# THBS1 – Uncharacterized protein, Cavia porcellus

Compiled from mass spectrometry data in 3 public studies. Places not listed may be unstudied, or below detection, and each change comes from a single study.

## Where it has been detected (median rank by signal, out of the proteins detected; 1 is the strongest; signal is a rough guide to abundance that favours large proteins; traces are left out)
* sclera — rank 33 of 6100 (1 study)
* choroid — rank 310 of 6700 (1 study)
* cochlea — rank 270 of 1300 (1 study)

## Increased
* left ventricle free wall of guinea pig hearts | aortic constriction plus isoproterenol heart failure vs sham control | 1.7× (n=4)